SEC23A – Protein transport protein SEC23 A in Arabidopsis thaliana [Q84WV4]

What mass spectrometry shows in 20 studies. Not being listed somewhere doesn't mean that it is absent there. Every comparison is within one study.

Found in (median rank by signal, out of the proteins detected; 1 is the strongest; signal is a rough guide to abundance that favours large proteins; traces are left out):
  seed [no. 2100 of 7800 (1 study)]
  seedling [no. 2500 of 6100 (5 studies, 1600 to 4400)]
  leaf [no. 2100 of 4300 (1 study)]
  cell suspension culture [no. 2600 of 4800 (1 study)]
  root [no. 3300 of 7100 (4 studies, 2900 to 3600)]
  leaf epidermis [no. 2500 of 3700 (1 study)]
  whole plant [no. 2900 of 4600 (2 studies)]
  cultured cells [no. 3200 of 5100 (2 studies, 2300 to 4000)]

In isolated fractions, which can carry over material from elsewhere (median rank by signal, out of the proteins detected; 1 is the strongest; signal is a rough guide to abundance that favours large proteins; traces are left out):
  cell suspension culture, soluble fraction [no. 1300 of 6000 (1 study)]

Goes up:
  nitrogen starvation vs control with nitrogen, in atg7 knockout [Arabidopsis thaliana plants]: 1.6-fold (n=4)
  nitrogen starvation vs control with nitrogen, in atg8 nine-gene mutant [Arabidopsis thaliana plants]: 1.5-fold (n=4)

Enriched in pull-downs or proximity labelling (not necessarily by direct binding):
  PNET1-TurboID pull-down vs wild type [streptavidin pull-downs of biotinylated proteins from 4-day-old Arabidopsis thaliana seedlings]: quantified only in PNET1-TurboID (n=2)
  AHA-labelled click enrichment vs no-AHA control [click-enriched newly synthesized proteins from Arabidopsis thaliana seedlings]: 2.2-fold (n=4)